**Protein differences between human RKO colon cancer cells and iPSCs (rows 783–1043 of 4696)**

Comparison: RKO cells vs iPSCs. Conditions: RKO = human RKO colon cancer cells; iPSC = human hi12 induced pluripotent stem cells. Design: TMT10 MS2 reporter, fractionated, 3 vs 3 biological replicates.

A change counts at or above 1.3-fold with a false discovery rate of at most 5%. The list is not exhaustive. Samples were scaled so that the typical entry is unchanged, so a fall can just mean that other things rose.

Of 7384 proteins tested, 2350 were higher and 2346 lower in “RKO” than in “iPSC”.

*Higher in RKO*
gene	name	factor	consistent replicates
CAPN7	Calpain-7	3.1×	3/3
SPCS1	Signal peptidase complex subunit 1	3.1×	3/3
RAB27A	Ras-related protein Rab-27A	3.1×	3/3
STAM	Signal transducing adapter molecule 1	3.1×	3/3
PROCR	Endothelial protein C receptor	3.1×	3/3
CDK5	Cyclin-dependent kinase 5	3.1×	3/3
BTBD1	BTB/POZ domain-containing protein 1	3.1×	3/3
SYAP1	Synapse-associated protein 1	3.1×	3/3
EXOC6	Exocyst complex component 6	3.1×	3/3
STBD1	Starch-binding domain-containing protein 1	3.1×	3/3
EFL1	Elongation factor-like GTPase 1	3.1×	3/3
ILRUN	Protein ILRUN	3×	3/3
CCDC85B	Coiled-coil domain-containing protein 85B	3×	3/3
COMMD7	COMM domain-containing protein 7	3×	3/3
CDC37L1	Hsp90 co-chaperone Cdc37-like 1	3×	3/3
TUBGCP4	Gamma-tubulin complex component 4	3×	3/3
ITPRID2	Protein ITPRID2	3×	3/3
RBM23	Probable RNA-binding protein 23	3×	3/3
TOMM34	Mitochondrial import receptor subunit TOM34	3×	3/3
PAXX	Protein PAXX	3×	3/3
TFPI	Tissue factor pathway inhibitor	3×	3/3
LRRC8C	Volume-regulated anion channel subunit LRRC8C	3×	3/3
SMARCA2	SWI/SNF-related matrix-associated actin-dependent regulator of chromatin subfamily A member 2	3×	3/3
TMUB1	Transmembrane and ubiquitin-like domain-containing protein 1	3×	3/3
BMI1	Polycomb complex protein BMI-1	3×	3/3
BAZ1A	Bromodomain adjacent to zinc finger domain protein 1A	3×	3/3
TCF25	Ribosome quality control complex subunit TCF25	3×	3/3
ANKRD52	Serine/threonine-protein phosphatase 6 regulatory ankyrin repeat subunit C	3×	3/3
NFKBIA	NF-kappa-B inhibitor alpha	3×	3/3
MROH1	Maestro heat-like repeat-containing protein family member 1	3×	3/3
GPATCH2	G patch domain-containing protein 2	3×	3/3
EVI5	Ecotropic viral integration site 5 protein homolog	3×	3/3
DNAJB1	DnaJ homolog subfamily B member 1	3×	3/3
ATG4B	Cysteine protease ATG4B	3×	3/3
C9orf78	Splicing factor C9orf78	3×	3/3
COMMD10	COMM domain-containing protein 10	3×	3/3
LNPK	Endoplasmic reticulum junction formation protein lunapark	3×	3/3
RABIF	Guanine nucleotide exchange factor MSS4	3×	3/3
NIBAN2	Protein Niban 2	3×	3/3
ASPH	Aspartyl/asparaginyl beta-hydroxylase	3×	3/3
COPS5	COP9 signalosome complex subunit 5	3×	3/3
DIAPH2	Protein diaphanous homolog 2	3×	3/3
EPHA2	Ephrin type-A receptor 2	3×	3/3
ERO1A	ERO1-like protein alpha	3×	3/3
TVP23B/TVP23C	Golgi apparatus membrane protein TVP23 homolog B	2.9×	3/3
DDHD2	Triacylglycerol hydrolase DDHD2	2.9×	3/3
CTSB	Cathepsin B	2.9×	3/3
SGCB	Beta-sarcoglycan	2.9×	3/3
EML3	Echinoderm microtubule-associated protein-like 3	2.9×	3/3
MAPK13	Mitogen-activated protein kinase 13	2.9×	3/3
CD63	CD63 antigen	2.9×	3/3
CCDC32	Coiled-coil domain-containing protein 32	2.9×	3/3
HSF1	Heat shock factor protein 1	2.9×	3/3
CDK2	Cyclin-dependent kinase 2	2.9×	3/3
NKAP	NF-kappa-B-activating protein	2.9×	3/3
BICD2	Protein bicaudal D homolog 2	2.9×	3/3
MTHFSD	Methenyltetrahydrofolate synthase domain-containing protein	2.9×	3/3
SLC27A1	Long-chain fatty acid transport protein 1	2.9×	3/3
IRAK1	Interleukin-1 receptor-associated kinase 1	2.9×	3/3
SH2B3	SH2B adapter protein 3	2.9×	3/3
MPZL1	Myelin protein zero-like protein 1	2.9×	3/3
IDH3A	Isocitrate dehydrogenase [NAD] subunit alpha, mitochondrial	2.9×	3/3
SLC4A2	Anion exchange protein 2	2.9×	3/3
ARRDC1	Arrestin domain-containing protein 1	2.9×	3/3
FXR2	RNA-binding protein FXR2	2.9×	3/3
EXOG	Nuclease EXOG, mitochondrial	2.9×	3/3
NPM3	Nucleoplasmin-3	2.9×	3/3
MARCHF6	E3 ubiquitin-protein ligase MARCHF6	2.9×	3/3
QSOX2	Sulfhydryl oxidase 2	2.9×	3/3
NECAP1	Adaptin ear-binding coat-associated protein 1	2.9×	3/3
TYMP	Thymidine phosphorylase	2.9×	3/3
CHD3	Chromodomain-helicase-DNA-binding protein 3	2.9×	3/3
LYRM4	LYR motif-containing protein 4	2.9×	3/3
FBXO21	F-box only protein 21	2.9×	3/3
SLFN5	Schlafen family member 5	2.9×	3/3
MSRA	Mitochondrial peptide methionine sulfoxide reductase	2.9×	3/3
BAG3	BAG family molecular chaperone regulator 3	2.9×	3/3
SLC30A7	Zinc transporter 7	2.8×	3/3
LONP2	Lon protease homolog 2, peroxisomal	2.8×	3/3
MYO5A	Unconventional myosin-Va	2.8×	3/3
NAB2	NGFI-A-binding protein 2	2.8×	3/3
ANP32B	Acidic leucine-rich nuclear phosphoprotein 32 family member B	2.8×	3/3
CYBC1	Cytochrome b-245 chaperone 1	2.8×	3/3
ZNHIT1	Zinc finger HIT domain-containing protein 1	2.8×	3/3
CORO1C	Coronin-1C	2.8×	3/3
GAPVD1	GTPase-activating protein and VPS9 domain-containing protein 1	2.8×	3/3
ACADSB	Short/branched chain specific acyl-CoA dehydrogenase, mitochondrial	2.8×	3/3
CASP6	Caspase-6	2.8×	3/3
SNAPC1	snRNA-activating protein complex subunit 1	2.8×	3/3
PRELID3B	PRELI domain containing protein 3B	2.8×	3/3
PPIL3	Peptidyl-prolyl cis-trans isomerase-like 3	2.8×	3/3
GBE1	1,4-alpha-glucan-branching enzyme	2.8×	3/3
SUCLG2	Succinate--CoA ligase [GDP-forming] subunit beta, mitochondrial	2.8×	3/3
HP1BP3	Heterochromatin protein 1-binding protein 3	2.8×	3/3
LYRM2	LYR motif-containing protein 2	2.8×	3/3
FUCA2	Plasma alpha-L-fucosidase	2.8×	3/3
MDK	Midkine	2.8×	3/3
ZNF131	Zinc finger protein 131	2.8×	3/3
BZW2	eIF5-mimic protein 1	2.8×	3/3
SCAMP4	Secretory carrier-associated membrane protein 4	2.8×	3/3
ARL6	ADP-ribosylation factor-like protein 6	2.8×	3/3
BAG2	BAG family molecular chaperone regulator 2	2.8×	3/3
CFAP20	Cilia- and flagella-associated protein 20	2.8×	3/3
SNX13	Sorting nexin-13	2.8×	3/3
HIP1R	Huntingtin-interacting protein 1-related protein	2.8×	3/3
CACYBP	Calcyclin-binding protein	2.7×	3/3
RECQL	ATP-dependent DNA helicase Q1	2.7×	3/3
NMT2	Glycylpeptide N-tetradecanoyltransferase 2	2.7×	3/3
ARRB2	Beta-arrestin-2	2.7×	3/3
ARK2N	Protein ARK2N	2.7×	3/3
PYROXD1	Pyridine nucleotide-disulfide oxidoreductase domain-containing protein 1	2.7×	3/3
TAPT1	Transmembrane anterior posterior transformation protein 1 homolog	2.7×	3/3
CBR3	Carbonyl reductase [NADPH] 3	2.7×	3/3
MIGA2	Mitoguardin 2	2.7×	3/3
IPPK	Inositol-pentakisphosphate 2-kinase	2.7×	3/3
SMARCC2	SWI/SNF related BAF chromatin remodeling complex subunit C2	2.7×	3/3
PPM1F	Protein phosphatase 1F	2.7×	3/3
NR2C2AP	Nuclear receptor 2C2-associated protein	2.7×	3/3
SELENOM	Selenoprotein M	2.7×	3/3
TERF2	Telomeric repeat-binding factor 2	2.7×	3/3
TNPO2	Transportin-2	2.7×	3/3
PLIN2	Perilipin-2	2.7×	3/3
BCAT2	Branched-chain-amino-acid aminotransferase, mitochondrial	2.7×	3/3
CPT1A	Carnitine O-palmitoyltransferase 1, liver isoform	2.7×	3/3
TMEM33	Transmembrane protein 33	2.7×	3/3
SERPINB6	Serpin B6	2.7×	3/3
PPP2R5C	Serine/threonine-protein phosphatase 2A 56 kDa regulatory subunit gamma isoform	2.7×	3/3
PPA2	Inorganic pyrophosphatase 2, mitochondrial	2.7×	3/3
CLPP	ATP-dependent Clp protease proteolytic subunit, mitochondrial	2.7×	3/3
NSMAF	Protein FAN	2.7×	3/3
TRMT1L	tRNA (guanine(27)-N(2))-dimethyltransferase	2.7×	3/3

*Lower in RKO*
gene name	protein	factor	consistent replicates
KBTBD7	Kelch repeat and BTB domain-containing protein 7	5.3×	3/3
SELENOF	Selenoprotein F	5.3×	3/3
PALM	Paralemmin-1	5.3×	3/3
SLC1A1	Excitatory amino acid transporter 3	5.2×	3/3
ZNF90	Zinc finger protein 90	5.2×	3/3
DNMT3A	DNA (cytosine-5)-methyltransferase 3A	5.2×	3/3
KIF5A	Kinesin heavy chain isoform 5A	5.2×	3/3
PTPRZ1	Receptor-type tyrosine-protein phosphatase zeta	5.2×	3/3
SEPHS1	Selenide, water dikinase 1	5.2×	3/3
PHGDH	D-3-phosphoglycerate dehydrogenase	5.2×	3/3
IMPA2	Inositol monophosphatase 2	5.1×	3/3
TRIM37	E3 ubiquitin-protein ligase TRIM37	5.1×	3/3
CGN	Cingulin	5.1×	3/3
NXN	Nucleoredoxin	5.1×	3/3
SH3BP4	SH3 domain-binding protein 4	5.1×	3/3
TCF7L2	Transcription factor 7-like 2	5.1×	3/3
FHIP1A	FHF complex subunit HOOK-interacting protein 1A	5.1×	3/3
JUP	Junction plakoglobin	5×	3/3
ATP1A2	Sodium/potassium-transporting ATPase subunit alpha-2	5×	3/3
CTH	Cystathionine gamma-lyase	5×	3/3
GFPT2	Glutamine--fructose-6-phosphate aminotransferase [isomerizing] 2	5×	3/3
FNBP1L	Formin-binding protein 1-like	5×	3/3
TRAPPC6A	Trafficking protein particle complex subunit 6A	5×	3/3
TNIK	TRAF2 and NCK-interacting protein kinase	5×	3/3
SP4	Transcription factor Sp4	5×	3/3
GPC4	Glypican-4	5×	3/3
SCD	Stearoyl-CoA desaturase	4.9×	3/3
IRF6	Interferon regulatory factor 6	4.9×	3/3
NUDT11	Diphosphoinositol polyphosphate phosphohydrolase 3-beta	4.9×	3/3
PRAG1	Inactive tyrosine-protein kinase PRAG1	4.9×	3/3
FOXO1	Forkhead box protein O1	4.9×	3/3
TPM1	Tropomyosin 1	4.9×	3/3
BLOC1S4	Biogenesis of lysosome-related organelles complex 1 subunit 4	4.9×	3/3
GATM	Glycine amidinotransferase, mitochondrial	4.9×	3/3
PBXIP1	Pre-B-cell leukemia transcription factor-interacting protein 1	4.9×	3/3
ALKBH2	DNA oxidative demethylase ALKBH2	4.9×	3/3
ASS1	Argininosuccinate synthase	4.8×	3/3
FAM193B	Protein FAM193B	4.8×	3/3
RAB11FIP4	Rab11 family-interacting protein 4	4.8×	3/3
ITSN1	Intersectin-1	4.8×	3/3
SIRT5	NAD-dependent protein deacylase sirtuin-5, mitochondrial	4.8×	3/3
NF1	Neurofibromin	4.8×	3/3
FBXO38	F-box only protein 38	4.8×	3/3
ANOS1	Anosmin-1	4.8×	3/3
ATP2A3	Sarcoplasmic/endoplasmic reticulum calcium ATPase 3	4.8×	3/3
CKMT1A	Creatine kinase U-type, mitochondrial	4.7×	3/3
GSDMD	Gasdermin-D	4.7×	3/3
MED25	Mediator of RNA polymerase II transcription subunit 25	4.7×	3/3
HINT2	Adenosine 5'-monophosphoramidase HINT2	4.7×	3/3
PROM1	Prominin-1	4.7×	3/3
DPYSL2	Dihydropyrimidinase-related protein 2	4.6×	3/3
BLOC1S3	Biogenesis of lysosome-related organelles complex 1 subunit 3	4.6×	3/3
IGF2BP3	Insulin-like growth factor 2 mRNA-binding protein 3	4.6×	3/3
ARG2	Arginase-2, mitochondrial	4.6×	3/3
GRB10	Growth factor receptor-bound protein 10	4.5×	3/3
TCF4	Transcription factor 4	4.5×	3/3
CLU	Clusterin	4.5×	3/3
FNTB	Protein farnesyltransferase subunit beta	4.5×	3/3
RCC2	Protein RCC2	4.5×	3/3
TENM3	Teneurin-3	4.5×	3/3
ALDOC	Fructose-bisphosphate aldolase C	4.5×	3/3
CCN2	CCN family member 2	4.5×	3/3
RAB25	Ras-related protein Rab-25	4.5×	3/3
DSP	Desmoplakin	4.5×	3/3
ZMYM2	Zinc finger MYM-type protein 2	4.5×	3/3
ATAD2B	ATPase family AAA domain-containing protein 2B	4.5×	3/3
CENPK	Centromere protein K	4.5×	3/3
SEMA3A	Semaphorin-3A	4.5×	3/3
HSD17B7	3-keto-steroid reductase/17-beta-hydroxysteroid dehydrogenase 7	4.5×	3/3
RAP1GAP2	Rap1 GTPase-activating protein 2	4.4×	3/3
C1GALT1C1	C1GALT1-specific chaperone 1	4.4×	3/3
BRD1	Bromodomain-containing protein 1	4.4×	3/3
PSAT1	Phosphoserine aminotransferase	4.4×	3/3
ZNF770	Zinc finger protein 770	4.4×	3/3
PCCA	Propionyl-CoA carboxylase alpha chain, mitochondrial	4.4×	3/3
ARMCX5	Armadillo repeat-containing X-linked protein 5	4.4×	3/3
STON2	Stonin-2	4.3×	3/3
TRIOBP	TRIO and F-actin-binding protein	4.3×	3/3
BICD1	Protein bicaudal D homolog 1	4.3×	3/3
G2E3	G2/M phase-specific E3 ubiquitin-protein ligase	4.3×	3/3
APOD	Apolipoprotein D	4.3×	3/3
WWC2	Protein WWC2	4.3×	3/3
MAGI1	Membrane-associated guanylate kinase, WW and PDZ domain-containing protein 1	4.3×	3/3
CNN2	Calponin-2	4.3×	3/3
PXDN	Peroxidasin homolog	4.3×	3/3
SORBS2	Sorbin and SH3 domain-containing protein 2	4.2×	3/3
DPYSL4	Dihydropyrimidinase-related protein 4	4.2×	3/3
DSE	Dermatan-sulfate epimerase	4.2×	3/3
HMGA2	High mobility group protein HMGI-C	4.2×	3/3
CASP8AP2	CASP8-associated protein 2	4.2×	3/3
PIMREG	Protein PIMREG	4.2×	3/3
TDG	G/T mismatch-specific thymine DNA glycosylase	4.2×	3/3
ZNF483	Zinc finger protein 483	4.2×	3/3
MORF4L1	Mortality factor 4-like protein 1	4.2×	3/3
CXXC5	CXXC-type zinc finger protein 5	4.2×	3/3
ZNF219	Zinc finger protein 219	4.2×	3/3
MAD2L2	Mitotic spindle assembly checkpoint protein MAD2B	4.2×	3/3
FLNC	Filamin-C	4.2×	3/3
BDH2	Dehydrogenase/reductase SDR family member 6	4.2×	3/3
PIR	Pirin	4.2×	3/3
TTC31	Tetratricopeptide repeat protein 31	4.1×	3/3
PRR12	Proline-rich protein 12	4.1×	3/3
SVBP	Small vasohibin-binding protein	4.1×	3/3
ME1	NADP-dependent malic enzyme	4.1×	3/3
CDC42BPG	Serine/threonine-protein kinase MRCK gamma	4.1×	3/3
VWA1	von Willebrand factor A domain-containing protein 1	4.1×	3/3
SLC6A6	Sodium- and chloride-dependent taurine transporter	4.1×	3/3
PRR36	Proline-rich protein 36	4.1×	3/3
MAP1A	Microtubule-associated protein 1A	4.1×	3/3
GGCX	Vitamin K-dependent gamma-carboxylase	4×	3/3
ITGA7	Integrin alpha-7	4×	3/3
TGIF1	Homeobox protein TGIF1	4×	3/3
PHC1	Polyhomeotic-like protein 1	4×	3/3
PAWR	PRKC apoptosis WT1 regulator protein	4×	3/3
GCSH	Glycine cleavage system H protein, mitochondrial	4×	3/3
MYSM1	Deubiquitinase MYSM1	4×	3/3
DPF2	Zinc finger protein ubi-d4	4×	3/3
AKAP12	A-kinase anchor protein 12	3.9×	3/3
ZNF8	Zinc finger protein 8	3.9×	3/3
NBEA	Neurobeachin	3.9×	3/3
ERBB2	Receptor tyrosine-protein kinase erbB-2	3.9×	3/3
USP11	Ubiquitin carboxyl-terminal hydrolase 11	3.9×	3/3
SEMA4C	Semaphorin-4C	3.9×	3/3
PSRC1	Proline and serine rich coiled-coil 1	3.9×	3/3
DDR1	Epithelial discoidin domain-containing receptor 1	3.9×	3/3
TTC13	Tetratricopeptide repeat protein 13	3.9×	3/3
FAM117B	Protein FAM117B	3.9×	3/3
EPPK1	Epiplakin	3.9×	3/3
ZNF146	Zinc finger protein OZF	3.8×	3/3
ACTG1	Actin, cytoplasmic 2	3.8×	3/3